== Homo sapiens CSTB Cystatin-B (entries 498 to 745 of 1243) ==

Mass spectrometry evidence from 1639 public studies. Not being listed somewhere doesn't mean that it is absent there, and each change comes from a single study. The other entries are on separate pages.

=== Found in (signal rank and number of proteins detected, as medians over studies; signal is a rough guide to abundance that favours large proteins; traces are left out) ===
  Huh7 cells (Homo sapiens with Zika virus) — no. 470 of 1800 (1 study)
  SGBS preadipocytes — no. 570 of 2600 (1 study)
  THP-1 cells (Homo sapiens with Semliki Forest virus) — no. 790 of 4900 (1 study)
  OMM2.5 cells — no. 650 of 3400 (1 study)
  WaGa cells (Homo sapiens with Merkel cell polyomavirus) — no. 730 of 4200 (1 study)
  outer foreskin — no. 280 of 600 (1 study)
  pancreatic cancer cells — no. 890 of 6300 (3 studies, 120 to 1600)
  HCT116 cells — no. 800 of 5100 (34 studies, middle half 520 to 1300)
  transplanted colon organoids — no. 770 of 4700 (1 study)
  SK-N-SH cells (Homo sapiens with West Nile virus) — no. 640 of 3200 (1 study)
  heart left ventricle — no. 630 of 3100 (5 studies, 430 to 1400)
  hippocampal graft (Homo sapiens with Mus musculus) — no. 990 of 7600 (1 study)
  HEK293A cells — no. 760 of 4400 (1 study)
  CHLA-266 cells — no. 600 of 2700 (1 study)
  Flp-In T-REx 293 cells — no. 1000 of 8300 (1 study)
  intrahepatic cholangiocarcinoma cell lines — no. 590 of 2700 (1 study)
  liver sinusoidal endothelial cells — no. 940 of 6800 (1 study)
  OKF6/TERT1 cells — no. 740 of 4100 (1 study)
  skeletal muscle fibers — no. 530 of 2200 (7 studies, 260 to 850)
  right ventricle myocardium — no. 590 of 2600 (1 study)
  surgical drain fluid — no. 470 of 1700 (1 study)
  SK-BR-3 cells — no. 860 of 5600 (3 studies, 170 to 3100)
  Huh7 cells (Homo sapiens with Poliovirus) — no. 490 of 1800 (1 study)
  EA.hy926 cells — no. 1000 of 7900 (2 studies, 830 to 1200)
  left ventricle myocardium — no. 600 of 2700 (3 studies, 390 to 670)
  H460 cells — no. 800 of 4800 (2 studies, 570 to 1000)
  DAOY cells — no. 900 of 5900 (2 studies, 490 to 1300)
  pancreatic ductal adenocarcinoma cells — no. 440 of 1400 (1 study)
  BJ fibroblasts — no. 580 of 2500 (1 study)
  SW480 cells — no. 940 of 6500 (9 studies, middle half 430 to 2100)
  podocytes — no. 580 of 2400 (1 study)
  pericytes — no. 940 of 6500 (1 study)
  Kasumi-1 cells — no. 850 of 5200 (2 studies, 720 to 970)
  trophectoderm stem cells — no. 640 of 3000 (1 study)
  bone marrow mesenchymal stem cells — no. 740 of 4000 (3 studies, 150 to 3100)
  retinal pigment epithelium — no. 990 of 7100 (1 study)
  adrenal medulla — no. 580 of 2400 (1 study)
  abdominal aorta — no. 290 of 600 (1 study)
  alveoli — no. 440 of 1400 (1 study)
  MDA-MB-231 cells — no. 760 of 4100 (37 studies, middle half 420 to 1500)
  neural progenitor cells — no. 960 of 6500 (4 studies, 150 to 1400)
  HFE cells — no. 490 of 1700 (1 study)
  OCI-AML2 cells — no. 860 of 5200 (2 studies, 810 to 920)
  blood neutrophils — no. 740 of 3800 (9 studies, middle half 560 to 1000)
  SK-N-SH cells — no. 690 of 3300 (1 study)
  SQ20B cells — no. 680 of 3200 (1 study)
  dorsolateral prefrontal cortex — no. 640 of 2800 (1 study)
  GP2d cells — no. 950 of 6200 (1 study)
  NB1 cells — no. 1100 of 8300 (2 studies, 200 to 2000)
  trophoblast stem cells — no. 870 of 5200 (2 studies, 530 to 1200)
  duodenum — no. 470 of 1500 (1 study)
  HepAD38 cells — no. 800 of 4400 (1 study)
  Burkitt lymphoma tumor — no. 850 of 4900 (1 study)
  Panc-1 cells — no. 910 of 5600 (8 studies, middle half 630 to 980)
  neuroblastoma cells — no. 750 of 3800 (1 study)
  JeKo-1 cells — no. 910 of 5500 (1 study)
  SaOS-2 cells — no. 900 of 5400 (2 studies, 710 to 1100)
  left atrial appendage — no. 570 of 2200 (1 study)
  iPSC-derived cardiac cells — no. 1000 of 6800 (1 study)
  UPMM2 cells — no. 670 of 3000 (1 study)
  Capan-2 cells — no. 610 of 2400 (3 studies, 270 to 720)
  cerebellar white matter — no. 370 of 890 (1 study)
  mitral valve — no. 540 of 1900 (2 studies, 270 to 810)
  fibroblastic foci — no. 560 of 2000 (2 studies, 470 to 650)
  mature scar — no. 470 of 1400 (1 study)
  U2OS cells — no. 930 of 5400 (15 studies, middle half 600 to 2100)
  seminal plasma — no. 350 of 780 (1 study)
  coronary artery endothelial cells — no. 790 of 3900 (4 studies, 220 to 1300)
  H4 cells — no. 910 of 5100 (1 study)
  cerebellar cortex — no. 430 of 1100 (2 studies, 320 to 540)
  chorionic villus — no. 330 of 680 (1 study)
  Tig120 fibroblasts — no. 750 of 3500 (1 study)
  meninges — no. 670 of 2800 (2 studies, 260 to 1100)
  dermis — no. 610 of 2300 (3 studies, 280 to 770)
  HD-MB03 cells — no. 840 of 4300 (2 studies, 250 to 1400)
  H226 cells — no. 720 of 3100 (1 study)
  gastric tumor tissue — no. 500 of 1500 (1 study)
  HCCLM3 cells — no. 990 of 5800 (1 study)
  glomerulus — no. 560 of 1800 (5 studies, 370 to 1000)
  B cells — no. 700 of 2900 (3 studies, 350 to 1500)
  intermediate monocytes — no. 840 of 4100 (1 study)
  HMC3 cells — no. 1200 of 8100 (2 studies, 970 to 1400)
  urothelial tumor cells — no. 800 of 3700 (1 study)
  placenta barrier model — no. 1100 of 7000 (1 study)
  iPSC-derived cardiomyocytes — no. 1000 of 6000 (7 studies, 400 to 2000)
  ML-2 cells — no. 1000 of 5800 (1 study)
  bile duct — no. 690 of 2800 (2 studies, 550 to 840)
  lymphoma cell lines — no. 1300 of 9100 (1 study)
  striatum — no. 390 of 840 (1 study)
  liver spheroids — no. 820 of 3700 (2 studies, 620 to 1000)
  Ewing sarcoma xenograft tumors (Homo sapiens with Mus musculus) — no. 1000 of 5600 (1 study)
  cortical organoids — no. 950 of 4800 (5 studies, 380 to 1500)
  HFFF2 cells — no. 1100 of 6700 (1 study)
  coronary artery — no. 410 of 880 (1 study)
  spinal cord — no. 400 of 820 (1 study)
  A-498 cells — no. 1000 of 5300 (2 studies, 620 to 1400)
  AC16 cells (Homo sapiens with Severe acute respiratory syndrome coronavirus 2) — no. 920 of 4400 (1 study)
  KM12C cells — no. 1100 of 6800 (1 study)
  hepatocytes — no. 840 of 3500 (7 studies, 420 to 1400)
  urothelial tumoroids — no. 870 of 3800 (1 study)
  tubulointerstitium — no. 510 of 1300 (1 study)
  peripheral blood mononuclear cells — no. 1100 of 5900 (5 studies, 120 to 1800)
  MEL202 R625G-DEG cells — no. 1300 of 7900 (1 study)
  bile — no. 640 of 2000 (2 studies, 530 to 760)
  wound fluid — no. 390 of 750 (1 study)
  BeWo b30 cells — no. 900 of 4000 (1 study)
  colon goblet cells — no. 1200 of 6800 (1 study)
  C1R cells — no. 680 of 2200 (1 study)
  subplate — no. 410 of 830 (1 study)
  iPSC-derived podocytes — no. 840 of 3400 (1 study)
  ileal surface epithelium — no. 470 of 1100 (1 study)
  gastric tumor tissue immune cells — no. 580 of 1600 (1 study)
  Expi293F cells — no. 840 of 3400 (1 study)
  HPDE cells — no. 730 of 2500 (1 study)
  hepatic stellate cells — no. 1200 of 6400 (1 study)
  aqueous humor — no. 400 of 740 (6 studies, 300 to 510)
  medulla oblongata — no. 790 of 2900 (1 study)
  Caco-2 cells (Homo sapiens with Severe acute respiratory syndrome coronavirus 2) — no. 1000 of 5100 (4 studies, 500 to 1700)
  stem cell-derived cerebral organoids — no. 1100 of 5600 (1 study)
  UPMD2 cells — no. 820 of 3200 (1 study)
  hTERT-BJ-5ta fibroblasts — no. 710 of 2300 (1 study)
  carotid artery — no. 680 of 2200 (1 study)
  DKFZ-BT66 cells — no. 1100 of 5700 (1 study)
  3D intestinal model — no. 490 of 1100 (1 study)
  T2 cells — no. 1000 of 4700 (1 study)
  HAP1 cells — no. 1300 of 7100 (11 studies, middle half 710 to 2600)
  Huh1 cells — no. 1100 of 5900 (2 studies, 450 to 1800)
  prefrontal cortex — no. 610 of 1600 (3 studies, 100 to 1600)
  semen — no. 640 of 1800 (1 study)
  3D intestinal model (Homo sapiens with Entamoeba histolytica) — no. 530 of 1200 (1 study)
  RPTEC/TERT1 cells — no. 870 of 3300 (2 studies, 870 to 880)
  oocytes — no. 660 of 1900 (1 study)
  Calu-3 cells — no. 1300 of 7400 (2 studies, 460 to 2100)
  RS4;11 cells — no. 1200 of 5800 (1 study)
  SK-N-BE(2) cells (Homo sapiens with Human alphaherpesvirus 3) — no. 1200 of 5600 (1 study)
  LNCaP-abl cells — no. 670 of 1900 (1 study)
  cerebrospinal fluid — no. 460 of 870 (7 studies, 290 to 700)
  glioblastoma primary cells — no. 880 of 3200 (1 study)
  premotor cortex — no. 960 of 3700 (1 study)
  NUGC-4 cells — no. 760 of 2300 (1 study)
  ERα-CALUX cells — no. 1100 of 4700 (1 study)
  bone marrow plasma cells — no. 1100 of 4900 (2 studies, 630 to 1600)
  PEER cells — no. 920 of 3400 (1 study)
  lung airway cells — no. 610 of 1500 (1 study)
  KARPAS-45 cells — no. 920 of 3400 (1 study)
  NCI-H838 cells — no. 890 of 3100 (1 study)
  testis — no. 990 of 3900 (2 studies, 940 to 1000)
  BT-474 cells — no. 1200 of 5800 (4 studies, 210 to 3100)
  pluripotent stem cell-derived neurons — no. 1000 of 4100 (1 study)
  SIG-M5 cells — no. 1200 of 5800 (1 study)
  KM12 cells — no. 1200 of 5500 (2 studies)
  WPMY-1 cells — no. 900 of 3100 (1 study)
  iPSC-derived astrocytes (Homo sapiens with JC polyomavirus) — no. 1400 of 7600 (1 study)
  HFE145 cells — no. 800 of 2400 (1 study)
  gastric tumor stroma — no. 640 of 1500 (1 study)
  internal thoracic artery endothelial cells — no. 900 of 3000 (1 study)
  MUTZ-3 cells — no. 1100 of 4200 (1 study)
  PLB-985 cells — no. 1300 of 5900 (1 study)
  luminal progenitor cells — no. 1300 of 5800 (1 study)
  myospheres — no. 820 of 2500 (1 study)
  placenta — no. 750 of 2100 (2 studies, 520 to 980)
  dentate gyrus — no. 1200 of 4900 (1 study)
  follicular fluid — no. 520 of 980 (1 study)
  embryonic stem cells — no. 1400 of 7100 (6 studies, 150 to 3800)
  acute myeloid leukemia cells — no. 1100 of 4300 (1 study)
  ReN-derived astrocytes — no. 810 of 2300 (1 study)
  MCF7 and T47D cells — no. 1400 of 7400 (1 study)
  Huh7 cells (Homo sapiens with Dengue virus) — no. 720 of 1800 (1 study)
  MOLT-4 cells — no. 1300 of 6100 (1 study)
  HFFF2 cells (Homo sapiens with Human betaherpesvirus 5) — no. 1400 of 6800 (1 study)
  BT-549 cells — no. 1300 of 5900 (4 studies, 140 to 2400)
  lymph node perfusate — no. 660 of 1500 (1 study)
  NCI-H292 cells — no. 780 of 2000 (1 study)
  SK-MEL-239 cells — no. 1200 of 4700 (1 study)
  SUIT-2.028 cells — no. 720 of 1700 (1 study)
  SW620 cells — no. 1200 of 5000 (6 studies, 580 to 2800)
  A431/CCKBR cells — no. 1000 of 3500 (1 study)
  pancreatic stellate cells — no. 920 of 2800 (2 studies, 400 to 1400)
  sperm — no. 1100 of 4000 (7 studies, 320 to 2200)
  temporal cortex — no. 1200 of 4800 (2 studies, 1200 to 1300)
  AMO-1 cells — no. 1100 of 3900 (2 studies, 540 to 1700)
  SUP-T1 cells — no. 930 of 2700 (2 studies, 380 to 1500)
  OCI-Ly1 cells — no. 1600 of 7900 (1 study)
  Purkinje cells — no. 1000 of 3400 (1 study)
  SK-N-SH cells (Homo sapiens with Severe acute respiratory syndrome coronavirus 2) — no. 1200 of 4600 (1 study)
  UM-UC-3 cells — no. 1200 of 4100 (2 studies, 570 to 1700)
  HCT-15 cells — no. 1400 of 5900 (2 studies, 280 to 2500)
  A673 cells — no. 1400 of 6300 (1 study)
  bone marrow stromal stem cells — no. 1100 of 3700 (1 study)
  TT cells — no. 1600 of 8100 (1 study)
  craniopharyngioma — no. 1100 of 3600 (1 study)
  MKL-1 cells (Homo sapiens with Merkel cell polyomavirus) — no. 1100 of 3900 (1 study)
  LOUCY cells — no. 1100 of 3600 (1 study)
  pancreatic β-like cell spheroids — no. 890 of 2400 (1 study)
  Huh7 cells (Homo sapiens with Severe acute respiratory syndrome coronavirus 2) — no. 1400 of 5900 (2 studies, 1100 to 1700)
  92-1 cells — no. 1000 of 2900 (1 study)
  sural nerve — no. 560 of 920 (1 study)
  fibroblasts — no. 1400 of 5700 (6 studies, 160 to 2200)
  uterosacral ligament — no. 540 of 870 (1 study)
  MRC-5 cells (Homo sapiens with Simian adenovirus Y25 with Severe acute respiratory syndrome coronavirus 2) — no. 1400 of 5900 (1 study)
  iPSC-derived retinal pigment epithelium — no. 1600 of 7600 (1 study)
  H1792 cells — no. 1000 of 2900 (1 study)
  mesenchymal stem cells — no. 1100 of 3300 (3 studies, 250 to 3100)
  3D bone model — no. 1100 of 3300 (1 study)
  exocrine pancreas parenchyma — no. 930 of 2500 (1 study)
  OMM2.3 cells — no. 1100 of 3300 (1 study)
  patient-derived tumoroids — no. 1500 of 6600 (1 study)
  cartilage chondrocytes — no. 1100 of 3100 (1 study)
  tumor — no. 1500 of 6200 (1 study)
  bone marrow stromal cells — no. 1000 of 2800 (2 studies, 480 to 1500)
  Patu-T cells — no. 1000 of 2800 (1 study)
  UPMM3 cells — no. 1100 of 3200 (1 study)
  C-28/I2 cells — no. 1200 of 3800 (1 study)
  occipital artery — no. 1300 of 4200 (1 study)
  middle temporal gyrus — no. 1100 of 3200 (1 study)
  IMR-32 cells — no. 1100 of 3200 (1 study)
  RKO cells — no. 1400 of 5200 (9 studies, middle half 600 to 1600)
  cancer-associated fibroblasts — no. 1600 of 6700 (2 studies, 230 to 3000)
  pancreatic stroma — no. 880 of 2000 (1 study)
  lymphoblastoid cells — no. 1000 of 2700 (1 study)
  fibroblasts (Homo sapiens with Murine respirovirus) — no. 1700 of 7300 (1 study)
  temporal artery — no. 1300 of 4200 (1 study)
  ventricular zone — no. 1000 of 2600 (1 study)
  BxPC-3 cells — no. 1200 of 3300 (3 studies, 880 to 1200)
  liver microtissues — no. 730 of 1300 (1 study)
  BE(2)-C cells — no. 1500 of 5400 (2 studies, 650 to 2300)
  SiHa cells (Homo sapiens with Human papillomavirus type 16) — no. 1300 of 3900 (1 study)
  CCRF-CEM cells — no. 1200 of 3600 (1 study)
  COR-L24 cells — no. 1900 of 8500 (1 study)
  bone marrow mesenchymal stromal cells — no. 1400 of 4800 (2 studies, 620 to 2200)
  T47D cells — no. 1300 of 4300 (8 studies, middle half 340 to 2500)
  kidney tubules — no. 1500 of 5000 (1 study)
  differentiated neural progenitor cells — no. 1600 of 5900 (1 study)
  NCH82 cells — no. 1100 of 2600 (1 study)
  HFFF-TERT fibroblasts — no. 1700 of 6900 (2 studies, 920 to 2500)
  cancer cell lines — no. 1700 of 6900 (2 studies, 1100 to 2300)
  CD34+ hematopoietic stem/progenitor cells — no. 1700 of 7000 (1 study)
  ACHN cells — no. 1200 of 3400 (1 study)
  SW48 cells — no. 1200 of 3400 (1 study)
  kidney cortex — no. 1400 of 4600 (2 studies, 1300 to 1600)
  PANC-1 and stellate cell co-culture — no. 1000 of 2200 (1 study)
  dermal microvascular endothelial cells — no. 1700 of 6700 (2 studies, 370 to 3100)
  outer annulus fibrosus — no. 830 of 1500 (1 study)
  KM12SM cells — no. 1800 of 6700 (1 study)
  HFFF-TERT fibroblasts (Homo sapiens with Vaccinia virus) — no. 1800 of 6900 (2 studies, 980 to 2600)
  THP-1 macrophages (Homo sapiens with Vaccinia virus) — no. 1800 of 7200 (1 study)
  prostate tumor xenograft — no. 850 of 1500 (1 study)
  kidney tubulointerstitium — no. 1800 of 6800 (1 study)